Title: CDS2 CRISPR knockout versus control sgRNA in human SK-MEL-2 melanoma cells: whole-cell proteome [1-274 of 548]

CDS2 is one of two CDP-diacylglycerol synthases that turn phosphatidic acid and CTP into CDP-diacylglycerol, the precursor of phosphatidylinositol, phosphatidylglycerol and cardiolipin. SK-MEL-2 melanoma cells express little of the paralogue CDS1, so they depend on CDS2, and losing it kills them. Cas9-expressing cells carrying a CDS2-targeting guide were compared with cells carrying a control guide while the knockout population was still alive.

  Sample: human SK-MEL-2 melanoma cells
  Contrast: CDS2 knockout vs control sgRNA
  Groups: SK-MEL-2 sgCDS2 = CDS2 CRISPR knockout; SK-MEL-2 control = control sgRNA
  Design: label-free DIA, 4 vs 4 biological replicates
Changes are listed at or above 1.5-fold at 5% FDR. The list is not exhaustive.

Of 6555 proteins tested, 341 were higher and 207 lower in “SK-MEL-2 sgCDS2” than in “SK-MEL-2 control”.

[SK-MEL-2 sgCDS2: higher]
Fermitin family homolog 3 (FERMT3): 16×; Transforming growth factor-beta-induced protein ig-h3 (TGFBI): 9.7×; Alpha-1-antichymotrypsin (SERPINA3): 6.2×; Glycogen phosphorylase, muscle form (PYGM): 5.7×; Aldo-keto reductase family 1 member C3 (AKR1C3): 5.6×; Branched-chain-amino-acid aminotransferase, cytosolic (BCAT1): 4.8×; Guanine nucleotide-binding protein G(I)/G(S)/G(O) subunit gamma-5 (GNG5): 4.8×; Nuclear protein 1 (NUPR1): 4.8×; Creatine kinase U-type, mitochondrial (CKMT1A): 4.7×; RNA-binding protein 47 (RBM47): 4.5×; Osteopontin (SPP1): 4.2×; Sushi repeat-containing protein SRPX (SRPX): 4.1×; Transcription cofactor vestigial-like protein 4 (VGLL4): 4×; tRNA methyltransferase 10 homolog A (TRMT10A): 4×; Apolipoprotein D (APOD): 3.9×; Squalene monooxygenase (SQLE): 3.5×; Low-density lipoprotein receptor (LDLR): 3.5×; Dolichyldiphosphatase 1 (DOLPP1): 3.2×; Neurosecretory protein VGF (VGF): 3.2×; Lymphocyte cytosolic protein 2 (LCP2): 3.1×; Patatin-like phospholipase domain-containing protein 2 (PNPLA2): 3.1×; Heme oxygenase 1 (HMOX1): 3×; Adenylyl cyclase-associated protein 2 (CAP2): 2.9×; Cell cycle progression protein 1 (CCPG1): 2.9×; Hydroxymethylglutaryl-CoA synthase, cytoplasmic (HMGCS1): 2.9×; HLA class II histocompatibility antigen, DP beta 1 chain (HLA-DPB1): 2.9×.
Pre-mRNA-splicing factor 38B (PRPF38B): 2.9×; Sterol regulatory element-binding protein 1 (SREBF1): 2.8×; Carbonic anhydrase 14 (CA14): 2.8×; Tenascin (TNC): 2.8×; Serine/arginine-rich splicing factor 11 (SRSF11): 2.8×; V-type proton ATPase subunit d 2 (ATP6V0D2): 2.8×; Thrombospondin-1 (THBS1): 2.8×; Acetyl-coenzyme A synthetase, cytoplasmic (ACSS2): 2.7×; Uncharacterized protein C2orf42 (C2orf42): 2.7×; SPARC (SPARC): 2.7×; Cystine/glutamate transporter (SLC7A11): 2.7×; Calcium-binding and coiled-coil domain-containing protein 1 (CALCOCO1): 2.7×; Galectin-3-binding protein (LGALS3BP): 2.6×; Peptidyl-prolyl cis-trans isomerase FKBP11 (FKBP11): 2.6×; Transmembrane protein 164 (TMEM164): 2.6×; Melanocyte protein PMEL (PMEL): 2.6×; Metalloproteinase inhibitor 1 (TIMP1): 2.6×; Peroxiredoxin-like 2A (PRXL2A): 2.5×; Protein SSXT (SS18): 2.5×; 3-beta-hydroxysteroid-Delta(8),Delta(7)-isomerase (EBP): 2.5×; Delta(24)-sterol reductase (DHCR24): 2.5×; Ras-related protein Rab-34, isoform NARR (RAB34): 2.5×; Sestrin-2 (SESN2): 2.5×; Mitochondrial nucleoid-associated protein 1 (MTNAP1): 2.5×; 3-keto-steroid reductase/17-beta-hydroxysteroid dehydrogenase 7 (HSD17B7): 2.4×; Procathepsin L (CTSL): 2.4×.
Calcium-binding and coiled-coil domain-containing protein 2 (CALCOCO2): 2.4×; Tumor necrosis factor receptor superfamily member 10B (TNFRSF10B): 2.4×; Melanoma-derived growth regulatory protein (MIA): 2.4×; HLA class II histocompatibility antigen gamma chain (CD74): 2.4×; Isopentenyl-diphosphate Delta-isomerase 1 (IDI1): 2.4×; Insulin-like growth factor-binding protein 7 (IGFBP7): 2.4×; Lanosterol synthase (LSS): 2.4×; Ergosterol biosynthetic protein 28 homolog (ERG28): 2.4×; Histone H3-like centromeric protein A (CENPA): 2.3×; Urokinase plasminogen activator surface receptor (PLAUR): 2.3×; Schlafen family member 5 (SLFN5): 2.3×; Adhesion G-protein coupled receptor G1 (ADGRG1): 2.3×; CCAAT/enhancer-binding protein beta (CEBPB): 2.3×; Transmembrane protein 41B (TMEM41B): 2.2×; Transmembrane glycoprotein NMB (GPNMB): 2.2×; Sodium channel protein type 2 subunit alpha (SCN2A/SCN3A): 2.2×; Pyrroline-5-carboxylate reductase 1, mitochondrial (PYCR1/PYCR2): 2.2×; Reticulocalbin-3 (RCN3): 2.2×; Protein transport protein Sec24D (SEC24D): 2.2×; P2X purinoceptor 4 (P2RX4): 2.2×; Fibronectin (FN1): 2.2×; CCN family member 3 (CCN3): 2.2×; Dual specificity testis-specific protein kinase 2 (TESK2): 2.2×; Selenoprotein K (SELENOK): 2.2×; Fatty acid synthase (FASN): 2.2×; Coenzyme Q-binding protein COQ10 homolog A, mitochondrial (COQ10A/COQ10B): 2.2×.
Transmembrane protein 59 (TMEM59): 2.2×; Sodium-dependent neutral amino acid transporter B(0)AT2 (SLC6A15): 2.1×; F-box/LRR-repeat protein 4 (FBXL4): 2.1×; Nucleoside diphosphate kinase, mitochondrial (NME4): 2.1×; Integral membrane protein 2C (ITM2C): 2.1×; Proteasome maturation protein (POMP): 2.1×; Metalloproteinase inhibitor 2 (TIMP2): 2.1×; Ceramide glucosyltransferase (UGCG): 2.1×; Complement component 1 Q subcomponent-binding protein, mitochondrial (C1QBP): 2.1×; Semaphorin-3D (SEMA3D): 2.1×; Protein THEMIS2 (THEMIS2): 2.1×; Mitochondrial inner membrane protein Mpv17 (MPV17): 2.1×; Scavenger receptor class B member 1 (SCARB1): 2.1×; Selenoprotein S (SELENOS): 2.1×; Hydrocephalus-inducing protein homolog (HYDIN): 2.1×; Stearoyl-CoA desaturase (SCD): 2.1×; Cyclic AMP-dependent transcription factor ATF-6 alpha (ATF6): 2.1×; Glycerol-3-phosphate acyltransferase 3 (GPAT3): 2.1×; Melanoma antigen recognized by T-cells 1 (MLANA): 2×; Sigma intracellular receptor 2 (TMEM97): 2×; Protein FAM177A1 (FAM177A1): 2×; Sequestosome-1 (SQSTM1): 2×; Cystathionine gamma-lyase (CTH): 2×; Sodium-dependent phosphate transporter 1 (SLC20A1): 2×; Alpha-1,3-mannosyl-glycoprotein 4-beta-N-acetylglucosaminyltransferase B (MGAT4B): 2×; Asparagine synthetase [glutamine-hydrolyzing] (ASNS): 2×.
F-box/LRR-repeat protein 20 (FBXL20): 2×; Diphosphomevalonate decarboxylase (MVD): 2×; 3-ketodihydrosphingosine reductase (KDSR): 2×; Phosphoserine phosphatase (PSPH): 2×; Histone H2B type 1-O (H2BC17): 2×; CCN family member 1 (CCN1): 2×; Tax1-binding protein 1 (TAX1BP1): 2×; E3 ubiquitin-protein ligase RNF130 (RNF130): 2×; Microtubule-associated protein 1B (MAP1B): 2×; Histone H2B type 1-J (H2BC11): 2×; CD276 antigen (CD276): 2×; Amyloid beta precursor like protein 2 (APLP2): 2×; Alpha-(1,6)-fucosyltransferase (FUT8): 2×; Matrix metalloproteinase-14 (MMP14): 2×; Protein PRRC1 (PRRC1): 2×; NAD(P)H dehydrogenase [quinone] 1 (NQO1): 2×; Gamma-aminobutyric acid receptor-associated protein-like 2 (GABARAPL2): 2×; Acetyl-CoA acetyltransferase, cytosolic (ACAT2): 2×; Sulfide:quinone oxidoreductase, mitochondrial (SQOR): 2×; Protein AHNAK2 (AHNAK2): 2×; UDP-N-acetylglucosamine transferase subunit ALG14 (ALG14): 1.9×; Glycosylated lysosomal membrane protein (GLMP): 1.9×; Interferon-stimulated gene 20 kDa protein (ISG20): 1.9×; Adenylate kinase 4, mitochondrial (AK4): 1.9×; PRELI domain containing protein 3B (PRELID3B): 1.9×; Gamma-aminobutyric acid receptor-associated protein (GABARAP): 1.9×.
Ectonucleotide pyrophosphatase/phosphodiesterase family member 1 (ENPP1): 1.9×; SLAM family member 7 (SLAMF7): 1.9×; Progranulin (GRN): 1.9×.

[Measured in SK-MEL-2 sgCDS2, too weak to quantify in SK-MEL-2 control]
Interleukin-8 (CXCL8): 4/4 replicates; Protein unc-119 homolog A (UNC119): 4/4 replicates; Galactocerebrosidase (GALC): 4/4 replicates; Neuropilin-1 (NRP1): 4/4 replicates; Protein unc-13 homolog D (UNC13D): 4/4 replicates; Pleckstrin homology-like domain family A member 1 (PHLDA1): 4/4 replicates; 1-acylglycerol-3-phosphate O-acyltransferase ABHD5 (ABHD5): 4/4 replicates; Laminin subunit beta-3 (LAMB3): 4/4 replicates; Mitochondrial fission regulator 2 (MTFR2): 4/4 replicates.

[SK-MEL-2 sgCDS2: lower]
Phosphatidate cytidylyltransferase 2 (CDS2): 9.5×; CMP-sialic acid transporter (SLC35A1): 4.1×; Caveolae-associated protein 2 (CAVIN2): 4.1×; Afadin- and alpha-actinin-binding protein (SSX2IP): 3.9×; Protein FAM50B (FAM50B): 3.7×; Palmitoyltransferase ZDHHC21 (ZDHHC21): 3.5×; Solute carrier family 38 member 10 (SLC38A10): 3.4×; Glycophorin-C (GYPC/CNTNAP2): 3.3×; Zinc finger CCCH-type antiviral protein 1-like (ZC3HAV1L): 3.1×; Stimulator of interferon genes protein (STING1): 2.9×; Ankyrin repeat domain-containing protein 2 (ANKRD2): 2.8×; Glioma pathogenesis-related protein 1 (GLIPR1): 2.8×; snRNA-activating protein complex subunit 4 (SNAPC4): 2.8×; Putative hydroxypyruvate isomerase (HYI): 2.7×; Fibroblast growth factor 1 (FGF1): 2.7×; Acyl-CoA (8-3)-desaturase (FADS1): 2.6×; GATOR1 complex protein NPRL3 (NPRL3): 2.6×; Amphiphysin (AMPH): 2.5×; Tubulin polyglutamylase complex subunit 1 (TPGS1): 2.5×; Adenosine 3'-phospho 5'-phosphosulfate transporter 1 (SLC35B2): 2.5×; Ubiquitin-associated domain-containing protein 2 (UBAC2): 2.5×; Cell cycle regulator of non-homologous end joining (CYREN): 2.4×; Myelin P2 protein (PMP2): 2.4×; Lipase maturation factor 1 (LMF1): 2.4×; Wolframin (WFS1): 2.4×.
Nuclear envelope integral membrane protein 1 (NEMP1): 2.4×; Mitochondrial carrier homolog 1 (MTCH1): 2.4×; H(+)/Cl(-) exchange transporter 5 (CLCN5): 2.4×; Protein phosphatase Slingshot homolog 3 (SSH3): 2.4×; Rho guanine nucleotide exchange factor 28 (ARHGEF28): 2.4×; Tetratricopeptide repeat protein 33 (TTC33): 2.3×; Epimerase family protein SDR39U1 (SDR39U1): 2.3×; Amyloid beta A4 precursor protein-binding family B member 1-interacting protein (APBB1IP): 2.3×; Proteinase-activated receptor 1 (F2R): 2.3×; Extended synaptotagmin-1 (ESYT1): 2.3×; Cell division cycle 7-related protein kinase (CDC7): 2.2×; 5'-AMP-activated protein kinase subunit beta-1 (PRKAB1): 2.2×; 6-pyruvoyl tetrahydrobiopterin synthase (PTS): 2.2×; Inositol polyphosphate-4-phosphatase type I A (INPP4A): 2.2×; Catechol O-methyltransferase domain-containing protein 1 (COMTD1): 2.2×; Squalene synthase (FDFT1): 2.1×; Break repair meiotic recombinase recruitment factor 1 (BRME1): 2.1×; Cell division cycle-associated protein 3 (CDCA3): 2.1×; Xaa-Arg dipeptidase (PM20D2): 2.1×; Calpain-15 (CAPN15): 2.1×; Taperin (TPRN): 2.1×; Nestin (NES): 2.1×; Chondroitin sulfate proteoglycan 4 (CSPG4): 2×; Protocadherin-1 (PCDH1): 2×; E3 ubiquitin-protein ligase TRIM9 (TRIM9): 2×.
Protein tweety homolog 3 (TTYH3): 2×; Rho GTPase-activating protein 45 (ARHGAP45): 2×; Endoglin (ENG): 2×; Biotinidase (BTD): 2×; Protein C-ets-1 (ETS1): 2×; Pleckstrin homology-like domain family B member 2 (PHLDB2): 2×; Nectin-3 (NECTIN3): 2×; Thymidylate synthase (TYMS): 1.9×; Nucleotide sugar transporter SLC35D2 (SLC35D2): 1.9×; Peroxisomal membrane protein PEX13 (PEX13): 1.9×; ADP-ribose glycohydrolase MACROD1 (MACROD1): 1.9×; 5'-AMP-activated protein kinase catalytic subunit alpha-2 (PRKAA2): 1.9×; Acyl-coenzyme A diphosphatase FITM2 (FITM2): 1.9×; Interleukin-18 (IL18): 1.9×; Cytosolic 5'-nucleotidase 3A (NT5C3A): 1.8×; Ras association domain-containing protein 8 (RASSF8): 1.8×; DNA polymerase epsilon subunit 2 (POLE2): 1.8×; Protein phosphatase methylesterase 1 (PPME1): 1.8×; GPALPP motifs-containing protein 1 (GPALPP1): 1.8×; SH2B adapter protein 1 (SH2B1): 1.8×; Transcription initiation factor TFIID subunit 1 (TAF1/TAF1L): 1.8×; Outer mitochondrial transmembrane helix translocase (ATAD1): 1.8×; Palmitoyltransferase ZDHHC13 (ZDHHC13): 1.8×; N(G),N(G)-dimethylarginine dimethylaminohydrolase 1 (DDAH1): 1.8×; D-glucuronyl C5-epimerase (GLCE): 1.8×.
Tetraspanin-31 (TSPAN31): 1.8×; Intraflagellar transport protein 25 homolog (IFT25): 1.8×; Rho-related BTB domain-containing protein 3 (RHOBTB3): 1.8×; Outer kinetochore KNL1 complex subunit ZWINT (ZWINT): 1.8×; Polyhomeotic-like protein 1 (PHC1): 1.8×; E3 ubiquitin-protein ligase PDZRN3 (PDZRN3): 1.8×; Adrenocortical dysplasia protein homolog (ACD): 1.8×; Exonuclease 1 (EXO1): 1.7×; LIM domain only protein 7 (LMO7): 1.7×; RAD51-associated protein 1 (RAD51AP1): 1.7×; Intersectin-1 (ITSN1): 1.7×; Serine/threonine-protein kinase Chk1 (CHEK1): 1.7×; Palladin (PALLD): 1.7×; Ubiquitin-conjugating enzyme E2 T (UBE2T): 1.7×; Neuron navigator 3 (NAV3): 1.7×; PAXIP1-associated glutamate-rich protein 1 (PAGR1): 1.7×; Vesicle-associated membrane protein 8 (VAMP8): 1.7×; Uncharacterized protein C6orf47 (C6orf47): 1.7×; Leucine-rich repeat-containing protein 1 (LRRC1): 1.7×; Acylphosphatase-1 (ACYP1): 1.7×; Mitotic checkpoint serine/threonine-protein kinase BUB1 (BUB1): 1.7×; Piezo-type mechanosensitive ion channel component 1 (PIEZO1): 1.7×; Nucleotide triphosphate diphosphatase NUDT15 (NUDT15): 1.7×; Ras and Rab interactor 1 (RIN1): 1.7×; Zinc finger protein 706 (ZNF706): 1.7×.
tRNA 2'-phosphotransferase 1 (TRPT1): 1.7×; Bcl2-associated agonist of cell death (BAD): 1.7×; Alpha-crystallin B chain (CRYAB): 1.7×; Adenine nucleotide translocase lysine N-methyltransferase (ANTKMT): 1.7×; Serine/threonine-protein phosphatase 2A 65 kDa regulatory subunit A beta isoform (PPP2R1B): 1.7×; E3 ubiquitin-protein ligase TRIM32 (TRIM32): 1.7×; Tropomyosin alpha-1 chain (TPM1): 1.7×; M-phase inducer phosphatase 3 (CDC25C): 1.7×; Vesicle transport protein SFT2C (SFT2D3): 1.7×; Protein-glutamine gamma-glutamyltransferase 2 (TGM2): 1.7×; PDZ and LIM domain protein 5 (PDLIM5): 1.7×; Golgi-resident adenosine 3',5'-bisphosphate 3'-phosphatase (BPNT2): 1.7×; ATPase family AAA domain-containing protein 5 (ATAD5): 1.6×; Interferon-induced protein with tetratricopeptide repeats 2 (IFIT2): 1.6×; Sex comb on midleg-like protein 2 (SCML2): 1.6×; Protein unc-93 homolog B1 (UNC93B1): 1.6×; Ashwin (C2orf49): 1.6×; Prostamide/prostaglandin F synthase (PRXL2B): 1.6×; ATP-dependent DNA helicase Q4 (RECQL4): 1.6×; Ribonucleoside-diphosphate reductase large subunit (RRM1): 1.6×; Leucine-rich repeat-containing protein 15 (LRRC15): 1.6×; Extended synaptotagmin-2 (ESYT2): 1.6×; Vasculin-like protein 1 (GPBP1L1): 1.6×; Spermatogenesis-associated protein 20 (SPATA20): 1.6×; GPN-loop GTPase 3 (GPN3): 1.6×.
2-methoxy-6-polyprenyl-1,4-benzoquinol methylase, mitochondrial (COQ5): 1.6×; Calponin-2 (CNN2): 1.6×; G1/S-specific cyclin-D1 (CCND1): 1.6×; Tetraspanin-3 (TSPAN3): 1.6×; Bargin (BARGIN/SH3BP1): 1.6×; Protrudin (ZFYVE27): 1.6×; Ubiquitin carboxyl-terminal hydrolase MINDY-3 (MINDY3): 1.6×.

Cholesterol uptake and synthesis proteins (LDLR, SQLE, HMGCS1) and the lipogenic transcription factor SREBF1 rise, in line with the lipid imbalance expected when CDS2 is lost. The lipid-droplet lipase PNPLA2 also rises and its activator ABHD5 is detected only in knockout cells, alongside stress-responsive proteins such as HMOX1, NUPR1 and CEBPB. The knockout cells are an edited pool heading towards death, so some changes may reflect dying cells and not CDS2 loss itself.